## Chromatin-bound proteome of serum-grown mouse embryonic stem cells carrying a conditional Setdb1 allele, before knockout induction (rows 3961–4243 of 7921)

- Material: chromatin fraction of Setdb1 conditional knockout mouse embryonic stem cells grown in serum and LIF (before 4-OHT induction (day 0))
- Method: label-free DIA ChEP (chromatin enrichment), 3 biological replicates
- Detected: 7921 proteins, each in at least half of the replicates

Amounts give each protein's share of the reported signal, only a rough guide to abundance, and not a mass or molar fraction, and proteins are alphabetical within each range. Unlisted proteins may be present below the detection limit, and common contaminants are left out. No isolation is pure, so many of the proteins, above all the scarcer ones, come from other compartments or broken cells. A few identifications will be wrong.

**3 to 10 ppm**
- 2700097O09Rik [Q6PGK3]
- Abcf3 [Q8K268]
- Abhd12 [Q99LR1]: known location: endoplasmic reticulum and mitochondrion
- Abl1 [P00520]: known location: cytoplasm and cytoskeleton
- Acad9 [Q8JZN5]: known location: mitochondrion
- Acbd6 [Q9D061]: known location: cytoplasm and nucleus
- Ahi1 [Q8K3E5]: known location: cytoplasm and cytoskeleton
- Ak3 [Q9WTP7]: known location: mitochondrion
- Aldh3a2 [P47740]: known location: membrane and microsome membrane
- Alg13 [Q9D8C3]: known location: endoplasmic reticulum
- Ambra1 [A2AH22]: known location: endoplasmic reticulum and cytoplasm
- Ap1g1 [P22892]: known location: Golgi and cytoplasmic vesicle
- Aplf [Q9D842]: known location: nucleus and chromosome
- Appl1 [Q8K3H0]: known location: early endosome membrane and nucleus
- Arhgap1 [Q5FWK3]: known location: cytoplasm
- Arhgap12 [Q8C0D4]
- Arhgap9 [Q1HDU4]
- Arhgef18 [Q6P9R4]: known location: cytoplasm and cytoskeleton
- Arhgef2 [Q60875]: known location: cytoplasm and cytoskeleton
- Arpc4 [P59999]: known location: cytoplasm and cytoskeleton
- As3mt [Q91WU5]: known location: cytoplasm and cytosol
- Ate1 [A0A1L1SQ41]
- Atf6b [O35451]: known location: endoplasmic reticulum and nucleus
- Atxn3 [Q9CVD2]: known location: nucleus and lysosome
- Bach1 [P97302]: known location: nucleus
- Bcar1 [Q61140]: known location: cell junction and focal adhesion
- Bcat1 [P24288]: known location: cytoplasm
- Bcl3 [Q9Z2F6]: known location: nucleus and cytoplasm
- Bcl7a [Q9CXE2]
- Bcorl1 [A2AQH4]: known location: nucleus
- Bicd2 [Q921C5]: known location: Golgi and cytoplasm
- Brf2 [Q3UAW9]: known location: nucleus
- C2cd3 [Q52KB6]: known location: cytoplasm and cytoskeleton
- C4b [P01029]: known location: secreted and cell surface
- Ca2 [P00920]: known location: cytoplasm and cell membrane
- Cacnb3 [P54285]: known location: cytoplasm
- Casp9 [Q8C3Q9]
- Cc2d1a [Q8K1A6]: known location: cytoplasm and nucleus
- Ccdc102a [Q3TMW1]
- Ccdc106 [Q3ULM0]: known location: nucleus
- Ccdc117 [Q6PB51]: known location: cytoplasm and cytoskeleton
- Ccdc97 [Q9DBT3]: known location: nucleus
- Ccz1 [Q8C1Y8]: known location: lysosome
- Cd2ap [Q9JLQ0]: known location: cytoplasm and cytoskeleton
- Cdh1 [P09803]: known location: cell junction and adherens junction
- Cdk6 [Q64261]: known location: cytoplasm and nucleus
- Cdkn1b [P46414]: known location: nucleus and cytoplasm
- Cdpf1 [Q8R3A2]
- Cdt1 [Q8R4E9]: known location: nucleus and chromosome
- Cebpg [P53568]: known location: nucleus
- Cenpm [Q9CQA0]: known location: nucleus and cytoplasm
- Cep41 [Q99NF3]: known location: cytoplasm and cytoskeleton
- Cep95 [Q8BVV7]: known location: cytoplasm and cytoskeleton
- Cgnl1 [Q6AW69]: known location: cell junction and tight junction
- Clta [B1AWE0]
- Cnot3 [Q8K0V4]: known location: nucleus and cytoplasm
- Cog6 [Q8R3I3]: known location: Golgi
- Col1a1 [P11087]: known location: secreted and extracellular space
- Comtd1 [Q8BIG7]: known location: membrane
- Copg2 [Q9QXK3]: known location: cytoplasm and cytosol
- Cops7b [Q8BV13]: known location: cytoplasm and nucleus
- Crebrf [Q8CDG5]: known location: nucleus
- Cry2 [Q9R194]: known location: cytoplasm and nucleus
- Cryl1 [Q99KP3]: known location: cytoplasm
- Cspp1 [B2RX88]: known location: cytoplasm and cytoskeleton
- Ctu2 [Q3U308]: known location: cytoplasm
- Cyld [Q80TQ2]: known location: cytoplasm and perinuclear region
- Dapk1 [Q80YE7]
- Ddx3y [Q62095]: known location: cytoplasm and nucleus
- Ddx43 [D3Z6P9]
- Depdc7 [Q91WS7]
- Dhrs4 [Q99LB2]: known location: peroxisome
- Dlg1 [Q811D0]: known location: cell membrane and basolateral cell membrane
- Dnm1l [Q8K1M6]: known location: cytoplasm and cytosol
- Dnph1 [Q80VJ3]: known location: cytoplasm and nucleus
- Donson [Q9QXP4]: known location: nucleus
- DSCC1 [Q14AI0]: known location: nucleus
- Dtx2 [Q8R3P2]: known location: cytoplasm and nucleus
- Dus2 [Q9D7B1]: known location: cytoplasm and endoplasmic reticulum
- Dvl2 [Q60838]: known location: cell membrane and cytoplasm
- Ehd4 [Q9EQP2]: known location: early endosome membrane and recycling endosome membrane
- Elf1 [Q60775]: known location: nucleus
- Elk1 [P41969]: known location: nucleus
- Elmo2 [Q8BHL5]: known location: cytoplasm and cytosol
- Epb41 [P48193]: known location: nucleus and cytoplasm
- Erc1 [F8VPM7]
- Ercc6l [Q8BHK9]: known location: chromosome and centromere
- Eri3 [Q8C460]
- Etv4 [P28322]: known location: nucleus
- Fam118b [Q8C569]: known location: nucleus and cajal body
- Fam98c [E9PYD1]
- Fdft1 [P53798]: known location: endoplasmic reticulum
- Fmnl3 [Q6ZPF4]: known location: cytoplasm and cell membrane
- Fmr1 [P35922]: known location: cytoplasm and cytoplasmic ribonucleoprotein granule
- Frem2 [Q6NVD0]: known location: cell membrane
- Gabpb2 [P81069]: known location: nucleus
- Gadd45gip1 [Q9CR59]: known location: mitochondrion and nucleus
- Gapvd1 [Q6PAR5]: known location: membrane and endosome
- Gata2 [O09100]: known location: nucleus
- Gm14391 [A2ARX1]
- Gna13 [P27601]: known location: membrane and melanosome
- Golga3 [E9QP99]
- Gopc [Q8BH60]: known location: cytoplasm and Golgi
- Grhl3 [Q5FWH3]: known location: nucleus
- Grk2 [Q99MK8]: known location: cytoplasm and cell membrane
- Guk1 [Q64520]: known location: photoreceptor inner segment and cytoplasm
- Gys1 [Q9Z1E4]
- H2bc23 [Q8CBB6]
- Hadh [Q61425]: known location: mitochondrion and nucleus
- Haus5 [Q9D786]: known location: cytoplasm and cytoskeleton
- Helq [Q2VPA6]: known location: nucleus and chromosome
- Helz [Q6DFV5]: known location: nucleus
- Hsf2 [P38533]: known location: cytoplasm and nucleus
- Hspa1l [P16627]
- Ifrd2 [Q9D8U0]
- Ift172 [Q6VH22]: known location: cell projection and cilium
- Ikbkb [A0A0R4J0T4]
- Itga6 [Q61739]: known location: cell membrane
- Jund [P15066]: known location: nucleus
- Keap1 [Q9Z2X8]: known location: cytoplasm and nucleus
- Khnyn [Q80U38]
- Kif1a [A0A087WQE8]
- Klc2 [D3YXZ3]
- Klf13 [Q9JJZ6]: known location: nucleus
- Klhl15 [A2AAX3]: known location: nucleus
- L3mbtl3 [Q8BLB7]: known location: nucleus
- Lacc1 [Q8BZT9]: known location: cytoplasm and nucleus
- Lamc1 [F8VQJ3]
- Lemd2 [Q6DVA0]: known location: nucleus and cytoplasm
- Lig4 [Q8BTF7]: known location: nucleus
- Lin7c [O88952]: known location: cell membrane and basolateral cell membrane
- Lrr1 [D3YY91]: known location: nucleus
- Lyplal1 [Q3UFF7]: known location: cytoplasm and cytosol
- Lzts2 [Q91YU6]: known location: cytoplasm and cytoskeleton
- Lzts3 [A2AHG0]: known location: synapse and postsynaptic density
- Map3k20 [Q9ESL4]: known location: cytoplasm and nucleus
- Mapre2 [E9Q6X0]
- Mdh2 [P08249]: known location: mitochondrion
- Med13 [Q5SWW4]: known location: nucleus
- Med29 [Q9DB91]: known location: nucleus
- Mettl13 [Q91YR5]: known location: cytoplasm and nucleus
- Mex3d [D3YTR3]
- Mical3 [Q8CJ19]: known location: cytoplasm and cell cortex
- Mkrn2 [Q9ERV1]: known location: cytoplasm and nucleus
- Mpnd [Q3TV65]
- Mpp7 [G5E8S8]
- Mrpl44 [Q9CY73]: known location: mitochondrion
- Mrtfb [G3X8R8]
- Mt2 [P02798]
- Mthfd2 [P18155]: known location: mitochondrion
- Mto1 [Q923Z3]: known location: mitochondrion
- Mvd [Q99JF5]: known location: cytoplasm
- Mxi1 [P50540]: known location: nucleus
- Myo18a [Q9JMH9]: known location: Golgi and cytoplasm
- Myo1b [P46735]
- Myo1c [Q9WTI7]: known location: cytoplasm and nucleus
- Naa30 [Q8CES0]: known location: cytoplasm and nucleus
- Nab2 [Q61127]: known location: nucleus
- Ncdn [Q9Z0E0]: known location: cytoplasm and cytosol
- Ncoa1 [P70365]: known location: nucleus
- Nfat5 [Q9WV30]: known location: nucleus and cytoplasm
- Nfkbil1 [O88995]: known location: nucleus
- Nfya [P23708]: known location: nucleus
- Ngly1 [Q9JI78]: known location: cytoplasm
- Niban2 [Q8R1F1]: known location: cytoplasm and cytosol
- Nid2 [O88322]: known location: secreted and extracellular space
- Nmt2 [O70311]: known location: cytoplasm and membrane
- Nova2 [A0A1W2P872]: known location: nucleus
- Odr4 [Q4PJX1]: known location: membrane
- Oplah [Q8K010]: known location: cytoplasm and cytosol
- Oxnad1 [Q8VE38]
- Palb2 [Q3U0P1]: known location: nucleus
- Palld [Q9ET54]: known location: cytoplasm and cytoskeleton
- Pard6b [Q9JK83]: known location: cytoplasm and cell membrane
- Pdik1l [A2A9L3]
- Pdlim4 [P70271]: known location: cytoplasm and cytoskeleton
- Peak1 [Q69Z38]: known location: cytoplasm and cytoskeleton
- Pfkm [P47857]: known location: cytoplasm and cell projection
- Phf13 [Q8K2W6]: known location: nucleus and nucleoplasm
- Pip4k2c [Q91XU3]: known location: endoplasmic reticulum and cytoplasm
- Plcb3 [P51432]: known location: cytoplasm and membrane
- Pmpcb [Q9CXT8]: known location: mitochondrion
- Polr3g [Q6NXY9]: known location: nucleus and cytoplasm
- Pou3f1 [P21952]: known location: nucleus
- Ppp3cb [P48453]: known location: cytoplasm
- Preb [Q9WUQ2]: known location: endoplasmic reticulum and nucleus
- Prepl [Q8C167]: known location: cytoplasm and cytosol
- Prkaa1 [Q5EG47]: known location: cytoplasm and nucleus
- Prkag1 [O54950]
- Psmb3 [Q9R1P1]: known location: cytoplasm and nucleus
- Psmb7 [P70195]: known location: cytoplasm and nucleus
- Psmg4 [P0C7N9]
- Ptk2b [Q9QVP9]: known location: cytoplasm and perinuclear region
- Ptpn12 [P35831]: known location: cytoplasm and cell junction
- Q9CQ90, Uncharacterized protein C9orf85 homolog
- Rab27a [Q9ERI2]: known location: membrane and melanosome
- Rab2a [P53994]: known location: endoplasmic reticulum and melanosome
- Rab3gap2 [Q8BMG7]: known location: cytoplasm and endoplasmic reticulum
- Rab5a [Q9CQD1]: known location: cell membrane and early endosome membrane
- Ranbp9 [P69566]: known location: cytoplasm and cell membrane
- Rbl1 [Q64701]: known location: nucleus
- Rheb [Q921J2]: known location: endomembrane system and lysosome
- Rhox9 [Q9EQM5]
- Rnf181 [Q9CY62]
- RO60 [O08848]: known location: cytoplasm
- Rpap1 [Q80TE0]: known location: nucleus
- Rpap3 [Q9D706]
- Rps6ka4 [Q9Z2B9]: known location: nucleus
- Rtkn2 [Q14B46]
- Saraf [Q8R3Q0]: known location: endoplasmic reticulum
- Scmh1 [Q8K214]: known location: nucleus
- Sec23b [Q9D662]: known location: cytoplasmic vesicle and copii-coated vesicle membrane
- Sec24b [Q80ZX0]
- Sec24c [G3X972]
- Setdb2 [B2RXP3]
- Sfmbt1 [Q9JMD1]: known location: nucleus
- Sh3glb2 [Q8R3V5]: known location: cytoplasm
- Ska2 [Q9CR46]: known location: cytoplasm and cytoskeleton
- Slc25a3 [Q8VEM8]: known location: mitochondrion
- Slc9a1 [Q61165]: known location: cell membrane and basolateral cell membrane
- Smg1 [Q8BKX6]: known location: nucleus and cytoplasm
- Smpd2 [O70572]: known location: cell membrane
- Smug1 [Q6P5C5]: known location: nucleus
- Snx27 [Q3UHD6]: known location: early endosome membrane and cytoplasm
- Sord [Q64442]: known location: mitochondrion and cell projection
- Stk10 [O55098]: known location: cell membrane
- Stk17b [Q8BG48]: known location: nucleus and cell membrane
- Syne4 [Q8CII8]: known location: nucleus
- Tacc3 [Q9JJ11]: known location: cytoplasm and cytoskeleton
- Tbcel [Q8C5W3]: known location: cytoplasm and cytoskeleton
- Tbk1 [Q9WUN2]: known location: cytoplasm
- Tbrg4 [Q91YM4]: known location: mitochondrion
- Tceanc2 [Q8R2M0]: known location: nucleus
- Tcf25 [Q8R3L2]: known location: nucleus and cytoplasm
- Tcf3 [P15806]: known location: nucleus
- Tead2 [P48301]: known location: nucleus
- Thumpd2 [Q9CZB3]: known location: nucleus
- Timm44 [O35857]: known location: mitochondrion
- Tmod3 [Q9JHJ0]: known location: cytoplasm and cytoskeleton
- Tmx4 [Q8C0L0]: known location: nucleus and endoplasmic reticulum
- Tpp2 [Q64514]: known location: cytoplasm and nucleus
- Trappc3 [O55013]: known location: Golgi and endoplasmic reticulum
- Trappc6b [Q9D289]: known location: Golgi and endoplasmic reticulum
- Trappc8 [A0A286YCX6]
- Trappc9 [Q3U0M1]: known location: Golgi and endoplasmic reticulum
- Trim39 [Q9ESN2]: known location: cytoplasm and cytosol
- Trnau1ap [Q80VC6]: known location: nucleus and cytoplasm
- Tsc22d1 [P62500]: known location: cytoplasm and nucleus
- Tsc22d4 [Q9EQN3]: known location: nucleus and cytoplasm
- Tsen2 [Q6P7W5]: known location: nucleus and nucleolus
- Ttc39b [Q8BYY4]
- Ttf2 [Q5NC05]: known location: cytoplasm and nucleus
- Txndc9 [Q9CQ79]: known location: cytoplasm and nucleus
- Ubap2 [Q91VX2]: known location: nucleus and chromosome
- Ube2q1 [Q7TSS2]: known location: nucleus and cell projection
- Ubl4a [P21126]: known location: cytoplasm and cytosol
- Ubr4 [A2AN08]: known location: cytoplasm and cytoskeleton
- Ulk1 [A0A0R4J0B3]
- Upf3b [Q3ULL6]
- Uqcrc1 [Q9CZ13]: known location: mitochondrion
- Usp1 [Q8BJQ2]: known location: nucleus
- Vac14 [Q80WQ2]: known location: endosome membrane and microsome membrane
- Vcpkmt [Q8C436]: known location: cytoplasm
- Vps13c [Q8BX70]: known location: mitochondrion and lipid droplet
- Vps37a [Q8CHS8]: known location: late endosome membrane and nucleus
- Vta1 [Q9CR26]: known location: cytoplasm and endosome membrane
- Wdr45b [Q9CR39]: known location: preautophagosomal structure and lysosome
- Whr1 [Q9JHN8]: known location: nucleus
- Wipi2 [Q80W47]: known location: preautophagosomal structure membrane
- Zbtb40 [Q6PCS8]
- Zbtb9 [Q8CDC7]: known location: nucleus
- Zfand6 [Q9DCH6]: known location: cytoplasm
- Zfp1004 [F6ZS36]
- Zfp141 [G3UY09]
- Zfp189 [Q8BKP2]
- Zfp273 [F6UQD0]
- Zfp317 [Q8C0Q5]
- Zfp456 [B2RUK9]
- Zfp597 [E9Q6S0]
- Zfp952 [B0V2W4]
- Zfp985 [A2A7A5]
- Znf250 [Q7TNU6]: known location: nucleus
- Zwilch [G3X9Z0]